== Sfrp4 Secreted frizzled-related sequence protein 4, Mus musculus ==

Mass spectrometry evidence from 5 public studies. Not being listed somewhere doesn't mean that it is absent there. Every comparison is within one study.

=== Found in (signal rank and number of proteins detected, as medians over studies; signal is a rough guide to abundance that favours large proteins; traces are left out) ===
- granulosa cells — #960 of 3200 (1 study)
- ovary — #3800 of 5900 (1 study)
- blood myeloid cells — #4000 of 6000 (1 study)
- cerebral cortex — #4300 of 6800 (1 study)

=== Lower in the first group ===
- sciatic nerve of 12-week-old female mice | spared nerve injury vs sham surgery, 7 days after | 2x (n=6)
- sciatic nerve of 4-week-old female mice | spared nerve injury vs sham surgery, 14 days after | 1.6x (n=5)